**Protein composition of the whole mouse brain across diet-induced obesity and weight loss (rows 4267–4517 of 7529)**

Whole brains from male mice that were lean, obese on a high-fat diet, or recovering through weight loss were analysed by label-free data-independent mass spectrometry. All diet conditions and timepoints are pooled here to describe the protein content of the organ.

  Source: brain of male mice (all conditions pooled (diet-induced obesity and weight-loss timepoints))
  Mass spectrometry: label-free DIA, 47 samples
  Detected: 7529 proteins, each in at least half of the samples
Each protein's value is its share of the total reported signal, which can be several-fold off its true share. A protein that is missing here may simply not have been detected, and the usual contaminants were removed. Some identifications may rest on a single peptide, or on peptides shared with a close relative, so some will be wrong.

| rank | symbol | protein id | name | share (ppm) | found in |
| --- | --- | --- | --- | --- | --- |
| 4267 | Apip | Q9WVQ5 | Methylthioribulose-1-phosphate dehydratase | 13 | 47/47 |
| 4268 | Rnf13 | O54965 | E3 ubiquitin-protein ligase RNF13 | 13 | 47/47 |
| 4269 | Tmem201 | A2A8U2 | Transmembrane protein 201 | 13 | 47/47 |
| 4270 | Fxr1 | Q61584 | RNA-binding protein FXR1 | 13 | 47/47 |
| 4271 | Phip | Q8VDD9 | PH-interacting protein | 13 | 47/47 |
| 4272 | Sigmar1 | O55242 | Sigma non-opioid intracellular receptor 1 | 13 | 47/47 |
| 4273 | Pars2 | Q8CFI5 | Probable proline--tRNA ligase, mitochondrial | 13 | 47/47 |
| 4274 | Plrg1 | Q922V4 | Pleiotropic regulator 1 | 13 | 47/47 |
| 4275 | Smarcd3 | Q6P9Z1 | SWI/SNF-related matrix-associated actin-dependent regulator of chromatin subfamily D member 3 | 13 | 47/47 |
| 4276 | Plin4 | O88492 | Perilipin-4 | 13 | 47/47 |
| 4277 | Pts | Q9R1Z7 | 6-pyruvoyl tetrahydrobiopterin synthase | 13 | 47/47 |
| 4278 | Lhfpl4 | Q5U4E0 | LHFPL tetraspan subfamily member 4 protein | 13 | 47/47 |
| 4279 | Acox3 | Q9EPL9 | Peroxisomal acyl-coenzyme A oxidase 3 | 13 | 47/47 |
| 4280 | Gm2a | Q60648 | Ganglioside GM2 activator | 13 | 47/47 |
| 4281 | Col6a1 | Q04857 | Collagen alpha-1(VI) chain | 13 | 47/47 |
| 4282 | Tbc1d5 | Q80XQ2 | TBC1 domain family member 5 | 13 | 47/47 |
| 4283 | Serpina1d | Q00897 | Alpha-1-antitrypsin 1-4 | 13 | 47/47 |
| 4284 | Abca5 | Q8K448 | Cholesterol transporter ABCA5 | 13 | 47/47 |
| 4285 | Aqp1 | Q02013 | Aquaporin-1 | 13 | 47/47 |
| 4286 | Spast | Q9QYY8 | Spastin | 13 | 47/47 |
| 4287 | Fdx1 | P46656 | Adrenodoxin, mitochondrial | 13 | 47/47 |
| 4288 | Rhbdd2 | Q8VEK2 | Rhomboid domain-containing protein 2 | 13 | 47/47 |
| 4289 | Des | P31001 | Desmin | 13 | 47/47 |
| 4290 | Lpcat1 | Q3TFD2 | Lysophosphatidylcholine acyltransferase 1 | 13 | 47/47 |
| 4291 | Gatb | Q99JT1 | Glutamyl-tRNA(Gln) amidotransferase subunit B, mitochondrial | 13 | 47/47 |
| 4292 | Pdcl | Q9DBX2 | Phosducin-like protein | 13 | 47/47 |
| 4293 | Samhd1 | Q60710 | Deoxynucleoside triphosphate triphosphohydrolase SAMHD1 | 13 | 47/47 |
| 4294 | Cyp2d26 | Q8CIM7 | Cytochrome P450 2D26 | 13 | 47/47 |
| 4295 | Hcn4 | O70507 | Potassium/sodium hyperpolarization-activated cyclic nucleotide-gated channel 4 | 13 | 47/47 |
| 4296 | Carmil1 | Q6EDY6 | F-actin-uncapping protein LRRC16A | 13 | 47/47 |
| 4297 | Cdc34 | Q8CFI2 | Ubiquitin-conjugating enzyme E2 R1 | 13 | 47/47 |
| 4298 | Pnn | O35691 | Pinin | 13 | 47/47 |
| 4299 | Lims1 | Q99JW4 | LIM and senescent cell antigen-like-containing domain protein 1 | 13 | 47/47 |
| 4300 | Cmtr1 | Q9DBC3 | Cap-specific mRNA (nucleoside-2'-O-)-methyltransferase 1 | 13 | 47/47 |
| 4301 | Sec61g | P60060 | Protein transport protein Sec61 subunit gamma | 13 | 47/47 |
| 4302 | Gabra3 | P26049 | Gamma-aminobutyric acid receptor subunit alpha-3 | 13 | 47/47 |
| 4303 | Mindy2 | Q6PDI6 | Ubiquitin carboxyl-terminal hydrolase MINDY-2 | 13 | 47/47 |
| 4304 | Phkg1 | P07934 | Phosphorylase b kinase gamma catalytic chain, skeletal muscle/heart isoform | 13 | 47/47 |
| 4305 | Lamb1 | P02469 | Laminin subunit beta-1 | 13 | 47/47 |
| 4306 | Lsm7 | Q9CQQ8 | U6 snRNA-associated Sm-like protein LSm7 | 13 | 47/47 |
| 4307 | Jakmip3 | Q5DTN8 | Janus kinase and microtubule-interacting protein 3 | 13 | 47/47 |
| 4308 | Rps6kb1 | Q8BSK8 | Ribosomal protein S6 kinase beta-1 | 13 | 47/47 |
| 4309 | Clcn6 | O35454 | H(+)/Cl(-) exchange transporter 6 | 13 | 47/47 |
| 4310 | Tmem9b | Q9JJR8 | Transmembrane protein 9B | 13 | 47/47 |
| 4311 | Atp8a2 | P98200 | Phospholipid-transporting ATPase IB | 13 | 47/47 |
| 4312 | Uckl1 | Q91YL3 | Uridine-cytidine kinase-like 1 | 13 | 47/47 |
| 4313 | Uap1 | Q91YN5 | UDP-N-acetylhexosamine pyrophosphorylase | 13 | 47/47 |
| 4314 | Mtmr12 | Q80TA6 | Myotubularin-related protein 12 | 13 | 47/47 |
| 4315 | Rftn1 | Q6A0D4 | Raftlin | 13 | 47/47 |
| 4316 | Sdhaf2 | Q8C6I2 | Succinate dehydrogenase assembly factor 2, mitochondrial | 13 | 47/47 |
| 4317 | Tle5 | P63002 | TLE family member 5 | 13 | 47/47 |
| 4318 | Nup35 | Q8R4R6 | Nucleoporin NUP35 | 13 | 47/47 |
| 4319 | Cacna1c | Q01815 | Voltage-dependent L-type calcium channel subunit alpha-1C | 13 | 47/47 |
| 4320 | Mrpl1 | Q99N96 | Large ribosomal subunit protein uL1m | 13 | 47/47 |
| 4321 | Igsf9b | E9PZ19 | Protein turtle homolog B | 13 | 47/47 |
| 4322 | Sema4d | O09126 | Semaphorin-4D | 13 | 47/47 |
| 4323 | Eif5b | Q05D44 | Eukaryotic translation initiation factor 5B | 13 | 47/47 |
| 4324 | Commd5 | Q8R395 | COMM domain-containing protein 5 | 13 | 47/47 |
| 4325 | Dnajb5 | O89114 | DnaJ homolog subfamily B member 5 | 13 | 47/47 |
| 4326 | Snx10 | Q9CWT3 | Sorting nexin-10 | 13 | 47/47 |
| 4327 | Msi1 | Q61474 | RNA-binding protein Musashi homolog 1 | 13 | 47/47 |
| 4328 | Poldip3 | Q8BG81 | Polymerase delta-interacting protein 3 | 13 | 47/47 |
| 4329 | Nell2 | Q61220 | Protein kinase C-binding protein NELL2 | 13 | 47/47 |
| 4330 | Ca7 | Q9ERQ8 | Carbonic anhydrase 7 | 13 | 47/47 |
| 4331 | Mical1 | Q8VDP3 | [F-actin]-monooxygenase MICAL1 | 13 | 47/47 |
| 4332 | Pltp | P55065 | Phospholipid transfer protein | 13 | 47/47 |
| 4333 | Otud7b | B2RUR8 | OTU domain-containing protein 7B | 13 | 47/47 |
| 4334 | Sec11c | Q9D8V7 | Signal peptidase complex catalytic subunit SEC11C | 13 | 47/47 |
| 4335 | Nlgn4l | B0F2B4 | Neuroligin 4-like | 13 | 47/47 |
| 4336 | Bag4 | Q8CI61 | BAG family molecular chaperone regulator 4 | 13 | 47/47 |
| 4337 | Dennd4b | Q3U1Y4 | DENN domain-containing protein 4B | 12 | 47/47 |
| 4338 | Cavin2 | Q63918 | Caveolae-associated protein 2 | 12 | 47/47 |
| 4339 | Tpmt | O55060 | Thiopurine S-methyltransferase | 12 | 47/47 |
| 4340 | Rras2 | P62071 | Ras-related protein R-Ras2 | 12 | 47/47 |
| 4341 | Pcna | P17918 | Proliferating cell nuclear antigen | 12 | 47/47 |
| 4342 | Tor1aip1 | Q921T2 | Torsin-1A-interacting protein 1 | 12 | 47/47 |
| 4343 | Cyp2j6 | O54750 | Cytochrome P450 2J6 | 12 | 46/47 |
| 4344 | Tax1bp1 | Q3UKC1 | Tax1-binding protein 1 homolog | 12 | 47/47 |
| 4345 | Etnk1 | Q9D4V0 | Ethanolamine kinase 1 | 12 | 47/47 |
| 4346 | Tmed5 | Q9CXE7 | Transmembrane emp24 domain-containing protein 5 | 12 | 47/47 |
| 4347 | Dnajc16 | Q80TN4 | DnaJ homolog subfamily C member 16 | 12 | 47/47 |
| 4348 | Limk1 | P53668 | LIM domain kinase 1 | 12 | 47/47 |
| 4349 | Rasgrp2 | Q9QUG9 | RAS guanyl-releasing protein 2 | 12 | 47/47 |
| 4350 | Bcl2l2 | P70345 | Bcl-2-like protein 2 | 12 | 47/47 |
| 4351 | Gba1 | P17439 | Lysosomal acid glucosylceramidase | 12 | 47/47 |
| 4352 | Tmem254 | P0DN89 | Transmembrane protein 254 | 12 | 47/47 |
| 4353 | Syvn1 | Q9DBY1 | E3 ubiquitin-protein ligase synoviolin | 12 | 47/47 |
| 4354 | Kpna4 | O35343 | Importin subunit alpha-3 | 12 | 47/47 |
| 4355 | Srfbp1 | Q9CZ91 | Serum response factor-binding protein 1 | 12 | 47/47 |
| 4356 | Pak5 | Q8C015 | Serine/threonine-protein kinase PAK 5 | 12 | 47/47 |
| 4357 | Trhde | Q8K093 | Thyrotropin-releasing hormone-degrading ectoenzyme | 12 | 47/47 |
| 4358 | Zbtb20 | Q8K0L9 | Zinc finger and BTB domain-containing protein 20 | 12 | 47/47 |
| 4359 | Bace1 | P56818 | Beta-secretase 1 | 12 | 47/47 |
| 4360 | Ankh | Q9JHZ2 | Mineralization regulator ANKH | 12 | 47/47 |
| 4361 | Bnip3l | Q9Z2F7 | BCL2/adenovirus E1B 19 kDa protein-interacting protein 3-like | 12 | 47/47 |
| 4362 | Atg9a | Q68FE2 | Autophagy-related protein 9A | 12 | 47/47 |
| 4363 | Rap2c | Q8BU31 | Ras-related protein Rap-2c | 12 | 47/47 |
| 4364 | Adgb | G3UZ78 | Androglobin | 12 | 47/47 |
| 4365 | Jhy | E9Q793 | Jhy protein | 12 | 47/47 |
| 4366 | Mocs2 | Q9Z224 | Molybdopterin synthase sulfur carrier subunit | 12 | 47/47 |
| 4367 | Fip1l1 | Q9D824 | Pre-mRNA 3'-end-processing factor FIP1 | 12 | 47/47 |
| 4368 | Chat | Q03059 | Choline O-acetyltransferase | 12 | 47/47 |
| 4369 | Ifitm2 | Q99J93 | Interferon-induced transmembrane protein 2 | 12 | 47/47 |
| 4370 | Pds5b | Q4VA53 | Sister chromatid cohesion protein PDS5 homolog B | 12 | 47/47 |
| 4371 | Inpp5k | Q8C5L6 | Inositol polyphosphate 5-phosphatase K | 12 | 47/47 |
| 4372 | Heph | Q9Z0Z4 | Hephaestin | 12 | 47/47 |
| 4373 | Myo3b | Q1EG27 | Myosin-IIIb | 12 | 47/47 |
| 4374 | Tbc1d10a | P58802 | TBC1 domain family member 10A | 12 | 47/47 |
| 4375 | Nr3c1 | P06537 | Glucocorticoid receptor | 12 | 47/47 |
| 4376 | Mrpl17 | Q9D8P4 | Large ribosomal subunit protein bL17m | 12 | 47/47 |
| 4377 | Ube2f | Q9CY34 | NEDD8-conjugating enzyme UBE2F | 12 | 47/47 |
| 4378 | Arglu1 | Q3UL36 | Arginine and glutamate-rich protein 1 | 12 | 47/47 |
| 4379 | Fam210b | Q9D8B6 | Protein FAM210B, mitochondrial | 12 | 47/47 |
| 4380 | Mrps21 | P58059 | Small ribosomal subunit protein bS21m | 12 | 47/47 |
| 4381 | Ube3b | Q9ES34 | Ubiquitin-protein ligase E3B | 12 | 47/47 |
| 4382 | Nhp2 | Q9CRB2 | H/ACA ribonucleoprotein complex subunit 2 | 12 | 47/47 |
| 4383 | Plgrkt | Q9D3P8 | Plasminogen receptor (KT) | 12 | 47/47 |
| 4384 | Palmd | Q9JHU2 | Palmdelphin | 12 | 47/47 |
| 4385 | Dcc | P70211 | Netrin receptor DCC | 12 | 47/47 |
| 4386 | Coq8a | Q60936 | Atypical kinase COQ8A, mitochondrial | 12 | 47/47 |
| 4387 | Minpp1 | Q9Z2L6 | Multiple inositol polyphosphate phosphatase 1 | 12 | 47/47 |
| 4388 | E0CYV9 | E0CYV9 | Uncharacterized protein C4orf54 homolog | 12 | 47/47 |
| 4389 | Itga6 | Q61739 | Integrin alpha-6 | 12 | 47/47 |
| 4390 | Mvb12b | Q6KAU4 | Multivesicular body subunit 12B | 12 | 47/47 |
| 4391 | Vasp | P70460 | Vasodilator-stimulated phosphoprotein | 12 | 47/47 |
| 4392 | Sidt1 | Q6AXF6 | SID1 transmembrane family member 1 | 12 | 47/47 |
| 4393 | Luc7l | Q9CYI4 | Putative RNA-binding protein Luc7-like 1 | 12 | 47/47 |
| 4394 | Itih5 | Q8BJD1 | Inter-alpha-trypsin inhibitor heavy chain H5 | 12 | 47/47 |
| 4395 | Ano10 | Q8BH79 | Anoctamin-10 | 12 | 47/47 |
| 4396 | Dcun1d2 | Q8BZJ7 | DCN1-like protein 2 | 12 | 47/47 |
| 4397 | Dido1 | Q8C9B9 | Death-inducer obliterator 1 | 12 | 47/47 |
| 4398 | Ikbkg | O88522 | NF-kappa-B essential modulator | 12 | 47/47 |
| 4399 | Scrg1 | O88745 | Scrapie-responsive protein 1 | 12 | 47/47 |
| 4400 | Cth | Q8VCN5 | Cystathionine gamma-lyase | 12 | 47/47 |
| 4401 | Lrrc8c | Q8R502 | Volume-regulated anion channel subunit LRRC8C | 12 | 47/47 |
| 4402 | Tspyl4 | Q8VD63 | Testis-specific Y-encoded-like protein 4 | 12 | 47/47 |
| 4403 | Hmgn5 | Q9JL35 | High mobility group nucleosome-binding domain-containing protein 5 | 12 | 47/47 |
| 4404 | Sema4b | Q62179 | Semaphorin-4B | 12 | 47/47 |
| 4405 | Custos | Q3UY34 | Protein CUSTOS | 12 | 47/47 |
| 4406 | Nup88 | Q8CEC0 | Nuclear pore complex protein Nup88 | 12 | 47/47 |
| 4407 | Nhsl2 | B1AXH1 | NHS-like protein 2 | 12 | 47/47 |
| 4408 | Taok1 | Q5F2E8 | Serine/threonine-protein kinase TAO1 | 12 | 47/47 |
| 4409 | Cnst | Q8CBC4 | Consortin | 12 | 47/47 |
| 4410 | Ntmt1 | Q8R2U4 | N-terminal Xaa-Pro-Lys N-methyltransferase 1 | 12 | 47/47 |
| 4411 | Nkiras1 | Q8CEC5 | NF-kappa-B inhibitor-interacting Ras-like protein 1 | 12 | 47/47 |
| 4412 | Lrrtm4 | Q80XG9 | Leucine-rich repeat transmembrane neuronal protein 4 | 12 | 47/47 |
| 4413 | Ly6h | Q9WUC3 | Lymphocyte antigen 6H | 12 | 47/47 |
| 4414 | Dnmt3b | O88509 | DNA (cytosine-5)-methyltransferase 3B | 12 | 43/47 |
| 4415 | Asphd2 | Q80VP9 | Aspartate beta-hydroxylase domain-containing protein 2 | 12 | 47/47 |
| 4416 | Hebp2 | Q9WU63 | Heme-binding protein 2 | 12 | 47/47 |
| 4417 | Sco1 | Q5SUC9 | Protein SCO1 homolog, mitochondrial | 12 | 47/47 |
| 4418 | Isoc2a | P85094 | Isochorismatase domain-containing protein 2A | 12 | 47/47 |
| 4419 | Otud7a | Q8R554 | OTU domain-containing protein 7A | 12 | 47/47 |
| 4420 | Commd1 | Q8K4M5 | COMM domain-containing protein 1 | 12 | 47/47 |
| 4421 | Abhd3 | Q91ZH7 | Phospholipase ABHD3 | 12 | 47/47 |
| 4422 | Bag1 | Q60739 | BAG family molecular chaperone regulator 1 | 12 | 47/47 |
| 4423 | Ppp2r2c | Q8BG02 | Serine/threonine-protein phosphatase 2A 55 kDa regulatory subunit B gamma isoform | 12 | 47/47 |
| 4424 | Arih2 | Q9Z1K6 | E3 ubiquitin-protein ligase ARIH2 | 12 | 47/47 |
| 4425 | Mylk | Q6PDN3 | Myosin light chain kinase, smooth muscle | 12 | 47/47 |
| 4426 | Baalc | Q8VHV1 | Brain and acute leukemia cytoplasmic protein | 12 | 47/47 |
| 4427 | Rpa3 | Q9CQ71 | Replication protein A 14 kDa subunit | 12 | 47/47 |
| 4428 | Elac1 | Q8VEB6 | Zinc phosphodiesterase ELAC protein 1 | 12 | 47/47 |
| 4429 | Nyap2 | Q8BM65 | Neuronal tyrosine-phosphorylated phosphoinositide-3-kinase adapter 2 | 12 | 47/47 |
| 4430 | Adcy8 | P97490 | Adenylate cyclase type 8 | 12 | 47/47 |
| 4431 | Q3UPC7 | Q3UPC7 | Uncharacterized protein KIAA0825 homolog | 12 | 38/47 |
| 4432 | Spin1 | Q61142 | Spindlin-1 | 12 | 47/47 |
| 4433 | Bcl7a | Q9CXE2 | B-cell CLL/lymphoma 7 protein family member A | 12 | 47/47 |
| 4434 | Slc25a15 | Q9WVD5 | Mitochondrial ornithine transporter 1 | 12 | 47/47 |
| 4435 | Tlcd4 | Q8CGF5 | TLC domain-containing protein 4 | 12 | 47/47 |
| 4436 | Adgrg1 | Q8K209 | Adhesion G-protein coupled receptor G1 | 12 | 47/47 |
| 4437 | Uprt | B1AVZ0 | Uracil phosphoribosyltransferase homolog | 12 | 47/47 |
| 4438 | Sec16a | E9QAT4 | Protein transport protein Sec16A | 12 | 47/47 |
| 4439 | Gca | Q8VC88 | Grancalcin | 12 | 47/47 |
| 4440 | Slc43a2 | Q8CGA3 | Large neutral amino acids transporter small subunit 4 | 12 | 47/47 |
| 4441 | Zpr1 | Q62384 | Zinc finger protein ZPR1 | 12 | 47/47 |
| 4442 | Ctnnal1 | O88327 | Alpha-catulin | 12 | 47/47 |
| 4443 | Eml4 | Q3UMY5 | Echinoderm microtubule-associated protein-like 4 | 12 | 47/47 |
| 4444 | Hapln3 | Q80WM5 | Hyaluronan and proteoglycan link protein 3 | 12 | 47/47 |
| 4445 | Ttc9c | Q810A3 | Tetratricopeptide repeat protein 9C | 12 | 47/47 |
| 4446 | Ubr3 | Q5U430 | E3 ubiquitin-protein ligase UBR3 | 12 | 47/47 |
| 4447 | Mrps26 | Q80ZS3 | Small ribosomal subunit protein mS26 | 12 | 47/47 |
| 4448 | Scly | Q9JLI6 | Selenocysteine lyase | 12 | 47/47 |
| 4449 | Spryd7 | Q3TFQ1 | SPRY domain-containing protein 7 | 12 | 47/47 |
| 4450 | Slc35f6 | Q8VE96 | Solute carrier family 35 member F6 | 12 | 47/47 |
| 4451 | Erlec1 | Q8VEH8 | Endoplasmic reticulum lectin 1 | 12 | 47/47 |
| 4452 | Map3k5 | O35099 | Mitogen-activated protein kinase kinase kinase 5 | 12 | 47/47 |
| 4453 | Kcnb2 | A6H8H5 | Potassium voltage-gated channel subfamily B member 2 | 12 | 47/47 |
| 4454 | Gabra6 | P16305 | Gamma-aminobutyric acid receptor subunit alpha-6 | 12 | 47/47 |
| 4455 | Fut8 | Q9WTS2 | Alpha-(1,6)-fucosyltransferase | 12 | 47/47 |
| 4456 | Psme3ip1 | Q91WE2 | PSME3-interacting protein | 12 | 47/47 |
| 4457 | Rb1cc1 | Q9ESK9 | RB1-inducible coiled-coil protein 1 | 12 | 47/47 |
| 4458 | Arc | Q9WV31 | Activity-regulated cytoskeleton-associated protein | 12 | 47/47 |
| 4459 | Rbm7 | Q9CQT2 | RNA-binding protein 7 | 11 | 47/47 |
| 4460 | Inmt | P40936 | Indolethylamine N-methyltransferase | 11 | 47/47 |
| 4461 | Nars2 | Q8BGV0 | Asparaginyl-tRNA synthetase | 11 | 47/47 |
| 4462 | Thsd7a | Q69ZU6 | Thrombospondin type-1 domain-containing protein 7A | 11 | 47/47 |
| 4463 | Uvrag | Q8K245 | UV radiation resistance-associated protein | 11 | 47/47 |
| 4464 | Cd300lf | Q6SJQ7 | CMRF35-like molecule 1 | 11 | 46/47 |
| 4465 | Mfn1 | Q811U4 | Mitofusin-1 | 11 | 47/47 |
| 4466 | Fbxl15 | Q91W61 | F-box/LRR-repeat protein 15 | 11 | 47/47 |
| 4467 | Amfr | Q9R049 | E3 ubiquitin-protein ligase AMFR | 11 | 47/47 |
| 4468 | Glipr2 | Q9CYL5 | Golgi-associated plant pathogenesis-related protein 1 | 11 | 47/47 |
| 4469 | Insr | P15208 | Insulin receptor | 11 | 47/47 |
| 4470 | Ears2 | Q9CXJ1 | Nondiscriminating glutamyl-tRNA synthetase EARS2, mitochondrial | 11 | 47/47 |
| 4471 | Mrpl32 | Q9DCI9 | Large ribosomal subunit protein bL32m | 11 | 47/47 |
| 4472 | R3hdm2 | Q80TM6 | R3H domain-containing protein 2 | 11 | 47/47 |
| 4473 | Bloc1s2 | Q9CWG9 | Biogenesis of lysosome-related organelles complex 1 subunit 2 | 11 | 47/47 |
| 4474 | Ubtd1 | Q91WB7 | Ubiquitin domain-containing protein 1 | 11 | 47/47 |
| 4475 | Q3TQI7 | Q3TQI7 | Splicing factor C9orf78 homolog | 11 | 47/47 |
| 4476 | Lyplal1 | Q3UFF7 | Lysophospholipase-like protein 1 | 11 | 47/47 |
| 4477 | Cplx3 | Q8R1B5 | Complexin-3 | 11 | 47/47 |
| 4478 | Lrrc75a | Q7TSF4 | Leucine-rich repeat-containing protein 75A | 11 | 47/47 |
| 4479 | Rps6ka3 | P18654 | Ribosomal protein S6 kinase alpha-3 | 11 | 47/47 |
| 4480 | Dnajb14 | Q149L6 | DnaJ homolog subfamily B member 14 | 11 | 47/47 |
| 4481 | Rad21 | Q61550 | Double-strand-break repair protein rad21 homolog | 11 | 47/47 |
| 4482 | Olfm3 | P63056 | Noelin-3 | 11 | 47/47 |
| 4483 | Agps | Q8C0I1 | Alkyldihydroxyacetonephosphate synthase, peroxisomal | 11 | 47/47 |
| 4484 | Kcnj4 | P52189 | Inward rectifier potassium channel 4 | 11 | 47/47 |
| 4485 | Fyttd1 | Q91Z49 | UAP56-interacting factor | 11 | 47/47 |
| 4486 | Mms19 | Q9D071 | MMS19 nucleotide excision repair protein homolog | 11 | 47/47 |
| 4487 | Yjefn3 | F6W8I0 | YjeF N-terminal domain-containing protein 3 | 11 | 47/47 |
| 4488 | Psmg1 | Q9JK23 | Proteasome assembly chaperone 1 | 11 | 47/47 |
| 4489 | Cisd3 | B1AR13 | CDGSH iron-sulfur domain-containing protein 3, mitochondrial | 11 | 47/47 |
| 4490 | Mvd | Q99JF5 | Diphosphomevalonate decarboxylase | 11 | 47/47 |
| 4491 | Otud6b | Q8K2H2 | Deubiquitinase OTUD6B | 11 | 47/47 |
| 4492 | Hypk | Q9CR41 | Huntingtin-interacting protein K | 11 | 47/47 |
| 4493 | Mindy3 | Q9CV28 | Ubiquitin carboxyl-terminal hydrolase MINDY-3 | 11 | 47/47 |
| 4494 | Tmem9 | Q9CR23 | Proton-transporting V-type ATPase complex assembly regulator TMEM9 | 11 | 47/47 |
| 4495 | Wdr35 | Q8BND3 | WD repeat-containing protein 35 | 11 | 47/47 |
| 4496 | Slc35g2 | D3YVE8 | Solute carrier family 35 member G2 | 11 | 47/47 |
| 4497 | Timmdc1 | Q8BUY5 | Complex I assembly factor TIMMDC1, mitochondrial | 11 | 47/47 |
| 4498 | Mrps30 | Q9D0G0 | Large ribosomal subunit protein mL65 | 11 | 47/47 |
| 4499 | Mrpl38 | Q8K2M0 | Large ribosomal subunit protein mL38 | 11 | 47/47 |
| 4500 | Rsl1d1 | Q8BVY0 | Ribosomal L1 domain-containing protein 1 | 11 | 47/47 |
| 4501 | Arid1b | E9Q4N7 | AT-rich interactive domain-containing protein 1B | 11 | 47/47 |
| 4502 | C9orf72 | Q6DFW0 | Guanine nucleotide exchange factor C9orf72 homolog | 11 | 47/47 |
| 4503 | Zfand6 | Q9DCH6 | AN1-type zinc finger protein 6 | 11 | 47/47 |
| 4504 | Lims2 | Q91XD2 | LIM and senescent cell antigen-like-containing domain protein 2 | 11 | 47/47 |
| 4505 | Ddx49 | Q4FZF3 | Probable ATP-dependent RNA helicase DDX49 | 11 | 47/47 |
| 4506 | Cpeb3 | Q7TN99 | Cytoplasmic polyadenylation element-binding protein 3 | 11 | 47/47 |
| 4507 | Hspa14 | Q99M31 | Heat shock 70 kDa protein 14 | 11 | 47/47 |
| 4508 | Cnot7 | Q60809 | CCR4-NOT transcription complex subunit 7 | 11 | 47/47 |
| 4509 | Rnf170 | Q8CBG9 | E3 ubiquitin-protein ligase RNF170 | 11 | 47/47 |
| 4510 | Kng1 | O08677 | Kininogen-1 | 11 | 47/47 |
| 4511 | Atrn | Q9WU60 | Attractin | 11 | 47/47 |
| 4512 | Ighg2b | P01867 | Immunoglobulin heavy constant gamma 2B | 11 | 47/47 |
| 4513 | Clvs2 | Q8BG92 | Clavesin-2 | 11 | 47/47 |
| 4514 | Pla2g15 | Q8VEB4 | Lysosomal phospholipase A and acyltransferase | 11 | 47/47 |
| 4515 | Dnah1 | E9Q8T7 | Dynein axonemal heavy chain 1 | 11 | 47/47 |
| 4516 | Sf3b4 | Q8QZY9 | Splicing factor 3B subunit 4 | 11 | 47/47 |
| 4517 | Hecw1 | Q8K4P8 | E3 ubiquitin-protein ligase HECW1 | 11 | 47/47 |